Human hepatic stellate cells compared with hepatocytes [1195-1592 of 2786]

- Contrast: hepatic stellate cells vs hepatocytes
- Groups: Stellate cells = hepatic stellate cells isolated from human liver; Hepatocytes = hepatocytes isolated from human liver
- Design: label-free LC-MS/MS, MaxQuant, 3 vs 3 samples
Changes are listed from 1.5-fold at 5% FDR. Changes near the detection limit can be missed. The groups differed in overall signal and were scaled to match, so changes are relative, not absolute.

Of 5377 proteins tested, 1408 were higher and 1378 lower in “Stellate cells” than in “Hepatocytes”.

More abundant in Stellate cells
Symbol	Protein	Factor	Replicates agreeing
ELOVL1	Very long chain fatty acid elongase 1	7.6x	3/3
CALU	Calumenin	7.5x	3/3
ANAPC4	Anaphase-promoting complex subunit 4	7.5x	3/3
HSPG2	Basement membrane-specific heparan sulfate proteoglycan core protein	7.5x	3/3
STRN	Striatin	7.5x	3/3
ARFIP1	Arfaptin-1	7.5x	3/3
NOL11	Nucleolar protein 11	7.4x	3/3
NRAS	GTPase NRas	7.4x	3/3
MARK3	MAP/microtubule affinity-regulating kinase 3	7.4x	3/3
PFN2	Profilin-2	7.4x	3/3
AIDA	Axin interactor, dorsalization-associated protein	7.3x	3/3
DNAJC10	DnaJ homolog subfamily C member 10	7.3x	3/3
AP3M1	AP-3 complex subunit mu-1	7.3x	3/3
UBA6	Ubiquitin-like modifier-activating enzyme 6	7.2x	3/3
DST	Dystonin	7.2x	3/3
MPP1	55 kDa erythrocyte membrane protein	7.2x	3/3
IPO7	Importin-7	7.2x	3/3
FCHO2	F-BAR domain only protein 2	7.2x	3/3
CYB561A3	Lysosomal membrane ascorbate-dependent ferrireductase CYB561A3	7.2x	3/3
ATP6V1A	V-type proton ATPase catalytic subunit A	7.1x	3/3
GDI1	Rab GDP dissociation inhibitor alpha	7.1x	3/3
GARS1	Glycine--tRNA ligase	7.1x	3/3
NAGK	N-acetyl-D-glucosamine kinase	7.1x	3/3
DYNC1LI1	Cytoplasmic dynein 1 light intermediate chain 1	7.1x	3/3
CAP1	Adenylyl cyclase-associated protein 1	7.1x	3/3
HOOK3	Protein Hook homolog 3	7x	3/3
TLN1	Talin-1	7x	3/3
VPS28	Vacuolar protein sorting-associated protein 28 homolog	7x	3/3
ATP6V1C1	V-type proton ATPase subunit C 1	7x	3/3
POGLUT2	Protein O-glucosyltransferase 2	6.9x	3/3
UTP20	Small subunit processome component 20 homolog	6.9x	3/3
IKBKG	NF-kappa-B essential modulator	6.9x	3/3
HS2ST1	Heparan sulfate 2-O-sulfotransferase 1	6.9x	3/3
KIFBP	KIF-binding protein	6.9x	3/3
RRAGC	Ras-related GTP-binding protein C	6.9x	3/3
GLG1	Golgi apparatus protein 1	6.9x	3/3
PUM1	Pumilio homolog 1	6.8x	3/3
HSPA2	Heat shock-related 70 kDa protein 2	6.8x	3/3
ABCC10	ATP-binding cassette sub-family C member 10	6.8x	3/3
VAMP5	Vesicle-associated membrane protein 5	6.8x	3/3
PIGS	GPI-anchor transamidase component PIGS	6.8x	3/3
MAN1B1	Endoplasmic reticulum mannosyl-oligosaccharide 1,2-alpha-mannosidase	6.8x	3/3
SNX6	Sorting nexin-6	6.7x	3/3
EPS8	Epidermal growth factor receptor kinase substrate 8	6.7x	3/3
RMC1	Regulator of MON1-CCZ1 complex	6.7x	3/3
PLD3	5'-3' exonuclease PLD3	6.7x	3/3
MANBA	Beta-mannosidase	6.7x	3/3
WDR1	WD repeat-containing protein 1	6.7x	3/3
BAG2	BAG family molecular chaperone regulator 2	6.7x	3/3
THOC5	THO complex subunit 5	6.7x	3/3
PLPP3	Phospholipid phosphatase 3	6.6x	3/3
TPD52L2	Tumor protein D54	6.6x	3/3
PURB	Transcriptional regulator protein Pur-beta	6.6x	3/3
SDF2	Stromal cell-derived factor 2	6.6x	3/3
IPO11	Importin-11	6.6x	3/3
ITGB1	Integrin beta-1	6.6x	3/3
GNG12	Guanine nucleotide-binding protein G(I)/G(S)/G(O) subunit gamma-12	6.6x	3/3
RAVER1	Ribonucleoprotein PTB-binding 1	6.6x	3/3
PTTG1IP	Pituitary tumor-transforming gene 1 protein-interacting protein	6.5x	3/3
ATP6AP1	V-type proton ATPase subunit S1	6.5x	3/3
TMEM106B	Transmembrane protein 106B	6.5x	3/3
SPTLC1	Serine palmitoyltransferase 1	6.5x	3/3
AHNAK	Neuroblast differentiation-associated protein AHNAK	6.5x	3/3
ARHGAP1	Rho GTPase-activating protein 1	6.5x	3/3
TMBIM1	Protein lifeguard 3	6.5x	3/3
PPP1R12C	Protein phosphatase 1 regulatory subunit 12C	6.5x	3/3
CHPF	Chondroitin sulfate synthase 2	6.4x	3/3
TMEM131	Transmembrane protein 131	6.4x	3/3
PARVA	Alpha-parvin	6.4x	3/3
PPM1F	Protein phosphatase 1F	6.4x	3/3
VPS26A	Vacuolar protein sorting-associated protein 26A	6.4x	3/3
DIMT1	Dimethyladenosine transferase	6.4x	3/3
SCAMP1	Secretory carrier-associated membrane protein 1	6.3x	3/3
MARK2	Serine/threonine-protein kinase MARK2	6.3x	3/3
STX12	Syntaxin-12	6.3x	3/3
ARPC1B	Actin-related protein 2/3 complex subunit 1B	6.3x	3/3
EFL1	Elongation factor-like GTPase 1	6.3x	3/3
NFIX	Nuclear factor 1 X-type	6.3x	2/2
SDC2	Syndecan-2	6.2x	3/3
SLC50A1	Sugar transporter SWEET1	6.2x	2/2
UBE2M	NEDD8-conjugating enzyme Ubc12	6.2x	3/3
DNAJB4	DnaJ homolog subfamily B member 4	6.2x	3/3
WDR26	WD repeat-containing protein 26	6.2x	3/3
DDX50	ATP-dependent RNA helicase DDX50	6.2x	3/3
SLK	STE20-like serine/threonine-protein kinase	6.1x	3/3
FERMT2	Fermitin family homolog 2	6.1x	3/3
ERCC2	General transcription and DNA repair factor IIH helicase subunit XPD	6.1x	3/3
MYO5A	Unconventional myosin-Va	6.1x	3/3
LMBR1	Limb region 1 protein homolog	6.1x	3/3
PAAF1	Proteasomal ATPase-associated factor 1	6.1x	3/3
PTPN23	Tyrosine-protein phosphatase non-receptor type 23	6.1x	3/3
GRAMD1A	Protein Aster-A	6x	3/3
HEATR1	HEAT repeat-containing protein 1	6x	3/3
MMS19	MMS19 nucleotide excision repair protein homolog	6x	3/3
TSPAN4	Tetraspanin-4	6x	3/3
REXO2	Oligoribonuclease, mitochondrial	6x	3/3
UBE2Z	Ubiquitin-conjugating enzyme E2 Z	6x	3/3
SENP3	Sentrin-specific protease 3	5.9x	3/3
RAB22A	Ras-related protein Rab-22A	5.9x	3/3
ATXN10	Ataxin-10	5.9x	3/3
BMP2K	BMP-2-inducible protein kinase	5.9x	3/3
ICAM1	Intercellular adhesion molecule 1	5.9x	3/3
LGALS8	Galectin-8	5.9x	3/3
PPP6R3	Serine/threonine-protein phosphatase 6 regulatory subunit 3	5.9x	3/3
NUB1	NEDD8 ultimate buster 1	5.9x	3/3
STAMBP	STAM-binding protein	5.9x	3/3
SH3D19	SH3 domain-containing protein 19	5.8x	3/3
SHOC2	Leucine-rich repeat protein SHOC-2	5.8x	3/3
PFDN5	Prefoldin subunit 5	5.8x	3/3
MYL12B	Myosin regulatory light chain 12B	5.8x	3/3
PSMG2	Proteasome assembly chaperone 2	5.8x	3/3
COPG2	Coatomer subunit gamma-2	5.8x	3/3
DYNC1LI2	Cytoplasmic dynein 1 light intermediate chain 2	5.8x	3/3
WDR44	WD repeat-containing protein 44	5.8x	3/3
DCTN4	Dynactin subunit 4	5.7x	3/3
PTPN9	Tyrosine-protein phosphatase non-receptor type 9	5.7x	3/3
NAA25	N-alpha-acetyltransferase 25, NatB auxiliary subunit	5.7x	3/3
OSTF1	Osteoclast-stimulating factor 1	5.7x	3/3
SLC17A5	Sialin	5.7x	3/3
DNASE2	Deoxyribonuclease-2-alpha	5.7x	3/3

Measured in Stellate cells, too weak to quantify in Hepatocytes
Gene	Protein name	Replicates detected
LAMA2	Laminin subunit alpha-2	3/3
BCAR1	Breast cancer anti-estrogen resistance protein 1	3/3
GPR176	G-protein coupled receptor 176	3/3
IGFBP4	Insulin-like growth factor-binding protein 4	3/3
FHL3	Four and a half LIM domains protein 3	3/3
TRIM32	E3 ubiquitin-protein ligase TRIM32	3/3
TAOK2	Serine/threonine-protein kinase TAO2	3/3
CERS5	Ceramide synthase 5	3/3
DYNLT3	Dynein light chain Tctex-type 3	3/3
MTMR9	Myotubularin-related protein 9	3/3
HYCC1	Hyccin	3/3
RABGEF1	Rab5 GDP/GTP exchange factor	3/3
ADAM17	Disintegrin and metalloproteinase domain-containing protein 17	3/3
RNMT	mRNA cap guanine-N(7) methyltransferase	3/3
PRKD1	Serine/threonine-protein kinase D1	3/3
SMCHD1	Structural maintenance of chromosomes flexible hinge domain-containing protein 1	3/3
NCS1	Neuronal calcium sensor 1	3/3
TIMP2	Metalloproteinase inhibitor 2	3/3
STK38	Serine/threonine-protein kinase 38	3/3
STX6	Syntaxin-6	3/3
TMEM181	Transmembrane protein 181	3/3
MICU1	Calcium uptake protein 1, mitochondrial	3/3
SRPK2	SRSF protein kinase 2	3/3
SLC52A2/SLC52A1	Solute carrier family 52, riboflavin transporter, member 2	3/3
PALM	Paralemmin-1	3/3
RILPL1	RILP-like protein 1	3/3
MGA	MAX gene-associated protein	3/3
CLEC11A	C-type lectin domain family 11 member A	3/3
SH3PXD2A	SH3 and PX domain-containing protein 2A	3/3
CCZ1/CCZ1B	Vacuolar fusion protein CCZ1 homolog	3/3
FAT1	Protocadherin Fat 1	3/3
TXNDC9	Thioredoxin domain-containing protein 9	3/3
SGCB	Beta-sarcoglycan	3/3
UPP1	Uridine phosphorylase 1	3/3
FAR1	Fatty acyl-CoA reductase 1	3/3
XPR1	Solute carrier family 53 member 1	3/3
ATP13A2	Polyamine-transporting ATPase 13A2	3/3
JPT1	Jupiter microtubule associated homolog 1	3/3
RB1CC1	RB1-inducible coiled-coil protein 1	3/3
FRMD8	FERM domain-containing protein 8	3/3
SULF1	Extracellular sulfatase Sulf-1	3/3
DDHD2	Triacylglycerol hydrolase DDHD2	3/3
TMCO3	Transmembrane and coiled-coil domain-containing protein 3	3/3
ZPR1	Zinc finger protein ZPR1	3/3
CCNY	Cyclin-Y	3/3
RIN1	Ras and Rab interactor 1	3/3
PAPPA	Pappalysin-1	3/3
LTC4S	Leukotriene C4 synthase	3/3
RAB3B	Ras-related protein Rab-3B	3/3
CDCP1	CUB domain-containing protein 1	3/3
MALT1	Mucosa-associated lymphoid tissue lymphoma translocation protein 1	3/3
FNTB	Protein farnesyltransferase subunit beta	3/3
OCC1	Overexpressed in colon carcinoma 1 protein	3/3
DCUN1D3	DCN1-like protein 3	3/3
IL1R1	Interleukin-1 receptor type 1	3/3
PDP1	[Pyruvate dehydrogenase [acetyl-transferring]]-phosphatase 1, mitochondrial	3/3
LHFPL2	LHFPL tetraspan subfamily member 2 protein	3/3
SLC7A6	Y+L amino acid transporter 2	3/3
LIMK2	LIM domain kinase 2	3/3
SMG8	Nonsense-mediated mRNA decay factor SMG8	3/3
CALHM5	Calcium homeostasis modulator protein 5	3/3
TMOD2	Tropomodulin-2	3/3
KCNK6	Potassium channel subfamily K member 6	3/3
KIRREL1	Kin of IRRE-like protein 1	3/3
HTRA1	Serine protease HTRA1	3/3
ASAP2	Arf-GAP with SH3 domain, ANK repeat and PH domain-containing protein 2	3/3
TBC1D13	TBC1 domain family member 13	3/3
BMP1/TLL2	Bone morphogenetic protein 1	3/3
ACVR1	Activin receptor type-1	3/3
GNPTAB	N-acetylglucosamine-1-phosphotransferase subunits alpha/beta	3/3
PIGG	GPI ethanolamine phosphate transferase 2, catalytic subunit	3/3
TTC27	Tetratricopeptide repeat protein 27	3/3
LACC1	Purine nucleoside phosphorylase LACC1	3/3
RBMS3	RNA-binding motif, single-stranded-interacting protein 3	3/3
ME3	NADP-dependent malic enzyme, mitochondrial	3/3
MBOAT2	Membrane-bound glycerophospholipid O-acyltransferase 2	3/3
TMEM168	Transmembrane protein 168	3/3
ZFYVE16	Zinc finger FYVE domain-containing protein 16	3/3
STMN1	Stathmin	3/3
MID1	E3 ubiquitin-protein ligase Midline-1	3/3
PEDS1	Plasmanylethanolamine desaturase 1	3/3
PPP1R2/PPP1R2B	Protein phosphatase inhibitor 2	3/3
PGAP6	Post-GPI attachment to proteins factor 6	3/3
FNBP1	Formin-binding protein 1	3/3
SPECC1	Cytospin-B	3/3
PGM2L1	Glucose 1,6-bisphosphate synthase	3/3
GAS6	Growth arrest-specific protein 6	3/3
HACD1	Very-long-chain (3R)-3-hydroxyacyl-CoA dehydratase 1	3/3
AGPAT4	1-acyl-sn-glycerol-3-phosphate acyltransferase delta	3/3
SMAD3	Mothers against decapentaplegic homolog 3	3/3
TM4SF1	Transmembrane 4 L6 family member 1	3/3
IGFBP5	Insulin-like growth factor-binding protein 5	3/3
ARHGAP45	Rho GTPase-activating protein 45	3/3
C1QTNF1	Complement C1q tumor necrosis factor-related protein 1	3/3
NCK1	SH2/SH3 adapter protein NCK1	3/3
RAB3A	Ras-related protein Rab-3A	3/3
GPSM1	G-protein-signaling modulator 1	3/3
ATOX1	Copper transport protein ATOX1	3/3
GALNT10	Polypeptide N-acetylgalactosaminyltransferase 10	3/3
ARHGAP25	Rho GTPase-activating protein 25	3/3
ACTBL2	Beta-actin-like protein 2	3/3
AP5Z1	AP-5 complex subunit zeta-1	3/3
AVEN	Cell death regulator Aven	3/3
ADAMTS12	A disintegrin and metalloproteinase with thrombospondin motifs 12	3/3
AMIGO2	Amphoterin-induced protein 2	3/3
EPB41L1	Band 4.1-like protein 1	3/3
TRIM16/TRIM16L	Tripartite motif-containing protein 16	3/3
RNF149	E3 ubiquitin-protein ligase RNF149	3/3
CYGB	Cytoglobin	3/3
PMP22	Peripheral myelin protein 22	3/3
HMGA2	High mobility group protein HMGI-C	3/3
BROX	BRO1 domain-containing protein BROX	3/3
OSBPL5	Oxysterol-binding protein-related protein 5	3/3
ADGRL2	Adhesion G protein-coupled receptor L2	3/3
MOSPD1	Motile sperm domain-containing protein 1	3/3
CLIC3	Chloride intracellular channel protein 3	3/3
MEX3B/MEX3C	RNA-binding protein MEX3B	3/3
GLIPR2	Golgi-associated plant pathogenesis-related protein 1	3/3
FRMD6	FERM domain-containing protein 6	3/3

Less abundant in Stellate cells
Symbol	Name	Factor	Replicates agreeing
SHPK	Sedoheptulokinase	17x	2/2
SDHA	Succinate dehydrogenase [ubiquinone] flavoprotein subunit, mitochondrial	17x	3/3
H1-0	Histone H1.0	17x	3/3
PCYT2	Ethanolamine-phosphate cytidylyltransferase	17x	3/3
AGPAT5	1-acyl-sn-glycerol-3-phosphate acyltransferase epsilon	16x	3/3
FAM210B	Protein FAM210B, mitochondrial	16x	2/2
PACSIN3	Protein kinase C and casein kinase substrate in neurons protein 3	16x	3/3
ABHD6	Monoacylglycerol lipase ABHD6	16x	3/3
HPX	Hemopexin	16x	3/3
BCKDK	Branched-chain alpha-ketoacid dehydrogenase kinase	16x	3/3
HDAC6	Protein deacetylase HDAC6	16x	3/3
AIFM1	Apoptosis-inducing factor 1, mitochondrial	16x	3/3
TMEM176B	Transmembrane protein 176B	16x	2/2
SYTL4	Synaptotagmin-like protein 4	16x	3/3
PROS1	Vitamin K-dependent protein S	16x	3/3
ALDH7A1	Alpha-aminoadipic semialdehyde dehydrogenase	15x	3/3
NIT2	Omega-amidase NIT2	15x	3/3
LPIN2	Phosphatidate phosphatase LPIN2	15x	3/3
SUCLG2	Succinate--CoA ligase [GDP-forming] subunit beta, mitochondrial	15x	3/3
HSDL2	Hydroxysteroid dehydrogenase-like protein 2	15x	3/3
NDUFA4	Cytochrome c oxidase subunit NDUFA4	15x	3/3
AKR1A1	Aldo-keto reductase family 1 member A1	15x	3/3
SDR39U1	Epimerase family protein SDR39U1	15x	3/3
PEX1	Peroxisomal ATPase PEX1	15x	3/3
EBP	3-beta-hydroxysteroid-Delta(8),Delta(7)-isomerase	15x	3/3
ADK	Adenosine kinase	15x	3/3
MTM1	Myotubularin	15x	2/2
VWA8	von Willebrand factor A domain-containing protein 8	15x	3/3
ALDH3A2	Aldehyde dehydrogenase family 3 member A2	15x	3/3
LAD1	Ladinin-1	15x	3/3
SCCPDH	Saccharopine dehydrogenase-like oxidoreductase	15x	3/3
IDH1	Isocitrate dehydrogenase [NADP] cytoplasmic	15x	3/3
HIBADH	3-hydroxyisobutyrate dehydrogenase, mitochondrial	15x	3/3
PRKAB2	5'-AMP-activated protein kinase subunit beta-2	15x	3/3
C8orf82	UPF0598 protein C8orf82	14x	3/3
HOOK2	Protein Hook homolog 2	14x	2/2
MPC1	Mitochondrial pyruvate carrier 1	14x	3/3
ABCD4	Lysosomal cobalamin transporter ABCD4	14x	3/3
OPLAH	5-oxoprolinase	14x	2/2
FAM83H	Protein FAM83H	14x	3/3
C1S	Complement C1s subcomponent	14x	3/3
PGM1	Phosphoglucomutase-1	14x	3/3
UGP2	UTP--glucose-1-phosphate uridylyltransferase	14x	3/3
DOCK4	Dedicator of cytokinesis protein 4	14x	3/3
QPRT	Nicotinate-nucleotide pyrophosphorylase [carboxylating]	14x	3/3
DHCR24	Delta(24)-sterol reductase	14x	3/3
MARS2	Methionine--tRNA ligase, mitochondrial	14x	3/3
POLG	DNA polymerase subunit gamma-1	14x	3/3
PNPO	Pyridoxine-5'-phosphate oxidase	14x	3/3
MTHFD1	C-1-tetrahydrofolate synthase, cytoplasmic	14x	3/3
FDX1	Adrenodoxin, mitochondrial	14x	3/3
LACTB2	Endoribonuclease LACTB2	14x	3/3
HSD17B11	Estradiol 17-beta-dehydrogenase 11	14x	3/3
CXADR	Coxsackievirus and adenovirus receptor	14x	2/2
CISD1	CDGSH iron-sulfur domain-containing protein 1	13x	3/3
TTPAL	Alpha-tocopherol transfer protein-like	13x	3/3
ABLIM3	Actin-binding LIM protein 3	13x	3/3
C1RL	Complement C1r subcomponent-like protein	13x	2/2
ARF6	ADP-ribosylation factor 6	13x	3/3
AIG1	Androgen-induced gene 1 protein	13x	3/3
SYBU	Syntabulin	13x	2/2
ATL2	Atlastin-2	13x	2/2
SIRT5	NAD-dependent protein deacylase sirtuin-5, mitochondrial	13x	3/3
CLDN1	Claudin-1	13x	3/3
COX7A2L	Cytochrome c oxidase subunit 7A2-like, mitochondrial	13x	3/3
SLC7A2	Cationic amino acid transporter 2	13x	2/2
GALK2	N-acetylgalactosamine kinase	13x	2/2
BRAF	Serine/threonine-protein kinase B-raf	13x	2/2
VARS2	Valine--tRNA ligase, mitochondrial	13x	3/3
MAN1A1	Mannosyl-oligosaccharide 1,2-alpha-mannosidase IA	13x	3/3
ATPAF2	ATP synthase mitochondrial F1 complex assembly factor 2	13x	3/3
FH	Fumarate hydratase, mitochondrial	12x	3/3
SDF2L1	Stromal cell-derived factor 2-like protein 1	12x	3/3
FECH	Ferrochelatase, mitochondrial	12x	3/3
HAX1	HCLS1-associated protein X-1	12x	3/3
UQCRQ	Cytochrome b-c1 complex subunit 8	12x	3/3
EPB41L5	Band 4.1-like protein 5	12x	2/2
BLVRB	Flavin reductase (NADPH)	12x	3/3
XPNPEP3	Xaa-Pro aminopeptidase 3	12x	3/3
SOD1	Superoxide dismutase [Cu-Zn]	12x	3/3
PGRMC1	Membrane-associated progesterone receptor component 1	12x	3/3
AZGP1	Zinc-alpha-2-glycoprotein	12x	3/3
ATPAF1	ATP synthase mitochondrial F1 complex assembly factor 1	12x	3/3
ACSF2	Medium-chain acyl-CoA ligase ACSF2, mitochondrial	12x	3/3
ITIH2	Inter-alpha-trypsin inhibitor heavy chain H2	12x	3/3
ATP1B1	Sodium/potassium-transporting ATPase subunit beta-1	12x	3/3
MCRIP2	MAPK regulated corepressor interacting protein 2	12x	2/2
TNS2	Tensin-2	12x	3/3
HACL1	2-hydroxyacyl-CoA lyase 1	12x	3/3
TMEM256	Transmembrane protein 256	11x	2/2
CPVL	Probable serine carboxypeptidase CPVL	11x	2/2
PON2		11x	3/3
F11R	Junctional adhesion molecule A	11x	2/2
ALG13	UDP-N-acetylglucosamine transferase subunit ALG13	11x	3/3
DHRS4	Dehydrogenase/reductase SDR family member 4	11x	3/3
CAMK1	Calcium/calmodulin-dependent protein kinase type 1	11x	2/2
OXNAD1	Oxidoreductase NAD-binding domain-containing protein 1	11x	2/2
NNT	NAD(P) transhydrogenase, mitochondrial	11x	3/3
LYPLAL1	Lysophospholipase-like protein 1	11x	3/3
HSD17B4	Peroxisomal multifunctional enzyme type 2	11x	3/3
COX8A	Cytochrome c oxidase subunit 8A, mitochondrial	11x	3/3
TARS2	Threonine--tRNA ligase, mitochondrial	11x	3/3
GFER	FAD-linked sulfhydryl oxidase ALR	11x	3/3
COX6A1	Cytochrome c oxidase subunit 6A1, mitochondrial	11x	3/3
TXNDC11	Thioredoxin domain-containing protein 11	11x	2/2
GGCX	Vitamin K-dependent gamma-carboxylase	11x	3/3
IBA57	Iron-sulfur cluster assembly factor IBA57, mitochondrial	11x	3/3
ANKRD28	Serine/threonine-protein phosphatase 6 regulatory ankyrin repeat subunit A	11x	3/3
ETFA	Electron transfer flavoprotein subunit alpha, mitochondrial	11x	3/3
MVK	Mevalonate kinase	11x	3/3
HADHB	Trifunctional enzyme subunit beta, mitochondrial	11x	3/3
HIGD1A	HIG1 domain family member 1A, mitochondrial	11x	3/3
HMGCR	3-hydroxy-3-methylglutaryl-coenzyme A reductase	10x	3/3
LPCAT3	Lysophospholipid acyltransferase 5	10x	3/3
INSR	Insulin receptor	10x	3/3
CHCHD4	Mitochondrial intermembrane space import and assembly protein 40	10x	3/3
HMGCS1	Hydroxymethylglutaryl-CoA synthase, cytoplasmic	10x	3/3
ETFB	Electron transfer flavoprotein subunit beta	10x	3/3
NDUFC1	NADH dehydrogenase [ubiquinone] 1 subunit C1, mitochondrial	10x	3/3
MGMT	Methylated-DNA--protein-cysteine methyltransferase	10x	2/2

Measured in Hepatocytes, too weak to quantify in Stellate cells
Gene	Description	Replicates detected
GAS2	Growth arrest-specific protein 2	3/3
DSC2	Desmocollin-2	3/3
COQ4	Ubiquinone biosynthesis protein COQ4 homolog, mitochondrial	3/3
ACAT1		3/3
HYAL1	Hyaluronidase-1	3/3
KYAT1	Kynurenine--oxoglutarate transaminase 1	3/3
DEPDC5	GATOR1 complex protein DEPDC5	3/3
SAYSD1	SAYSvFN domain-containing protein 1	3/3
SPTLC3	Serine palmitoyltransferase 3	3/3
PPP1R3B	Protein phosphatase 1 regulatory subunit 3B	3/3
F8VP50	aldehyde dehydrogenase (NAD(+))	3/3
DHRS11	Dehydrogenase/reductase SDR family member 11	3/3
SLC2A9	Solute carrier family 2, facilitated glucose transporter member 9	3/3
GBP7	Guanylate-binding protein 7	3/3
LIPC	Hepatic triacylglycerol lipase	3/3
PPM1L	Protein phosphatase 1L	3/3
ACOT4	Peroxisomal succinyl-coenzyme A thioesterase	3/3
FAM151A	Protein FAM151A	3/3
PAN2	PAN2-PAN3 deadenylation complex catalytic subunit PAN2	3/3
SERPINA7	Thyroxine-binding globulin	3/3
NFX1	Transcriptional repressor NF-X1	3/3
HOMER2	Homer protein homolog 2	3/3
CMC4	Cx9C motif-containing protein 4	3/3
MINDY1	Ubiquitin carboxyl-terminal hydrolase MINDY-1	3/3
BCHE	Cholinesterase	3/3
PSD4	PH and SEC7 domain-containing protein 4	3/3
FBXL15	F-box/LRR-repeat protein 15	3/3
N4BP2L1	NEDD4-binding protein 2-like 1	3/3
ZNRF2	E3 ubiquitin-protein ligase ZNRF2	3/3
PPM1K	Protein phosphatase Mn(2+)-dependent 1K	3/3
ARHGEF26	Rho guanine nucleotide exchange factor 26	3/3
MAP3K11	Mitogen-activated protein kinase kinase kinase 11	3/3
IRF6	Interferon regulatory factor 6	3/3
SP3	Transcription factor Sp3	3/3
SH3TC1	SH3 domain and tetratricopeptide repeat-containing protein 1	3/3
KAT2B	Histone acetyltransferase KAT2B	3/3
NOXA1	NADPH oxidase activator 1	3/3
PAXBP1	PAX3- and PAX7-binding protein 1	3/3
PROSER2	Proline and serine-rich protein 2	3/3